Title: PBANKA_1231700 60S ribosomal protein L2, putative, Plasmodium berghei

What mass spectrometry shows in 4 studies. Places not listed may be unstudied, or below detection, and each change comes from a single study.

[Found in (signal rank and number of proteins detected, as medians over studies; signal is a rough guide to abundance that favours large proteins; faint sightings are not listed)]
* schizonts — #290 of 1800 (1 study)
* zygotes — #280 of 1200 (1 study)
* salivary gland (Anopheles gambiae with Plasmodium berghei) — #1500 of 3000 (1 study)

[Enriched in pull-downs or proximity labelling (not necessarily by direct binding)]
* mCherry-PP1c pull-down vs wild-type control pull-down, in anti-RFP pull-downs from Plasmodium berghei ANKA schizonts: 3.4-fold (n=5)